**TBL39 Protein trichome birefringence-like 39, Arabidopsis thaliana**

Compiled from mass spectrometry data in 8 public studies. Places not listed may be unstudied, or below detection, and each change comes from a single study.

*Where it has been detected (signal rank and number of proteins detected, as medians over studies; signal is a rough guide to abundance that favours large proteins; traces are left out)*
• cell suspension culture [no. 1000 of 4800 (1 study)]
• cultured cells [no. 860 of 3500 (1 study)]
• root [no. 3300 of 6600 (3 studies, 1800 to 4600)]
• leaf [no. 2700 of 4300 (1 study)]

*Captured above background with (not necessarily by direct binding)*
• YFP-RH3 pull-down vs untransformed control, Pst DC3000 hrcC- inoculated, in anti-GFP pull-downs from leaves of adult Arabidopsis thaliana plants inoculated with Pseudomonas syringae pv. tomato DC3000 hrcC-: quantified only in RH3 hrcC- (n=3)
• YFP-RH3 pull-down vs untransformed control, Pst DC3000 (HopZ1a) inoculated, in anti-GFP pull-downs from leaves of adult Arabidopsis thaliana plants inoculated with Pseudomonas syringae pv. tomato DC3000 (HopZ1a): quantified only in RH3 HopZ1a (n=3)
• AP1 pull-down vs YFP alone, in GFP-trap pull-downs from nuclei of Arabidopsis thaliana shoot tissue: 4.5x (n=3)

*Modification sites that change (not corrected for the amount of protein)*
• S95 and/or S98 phosphorylation (Q9SIN2): phosphate vs phosphate-starved, in Arabidopsis thaliana suspension cell cultures: quantified only in phosphate (n=4)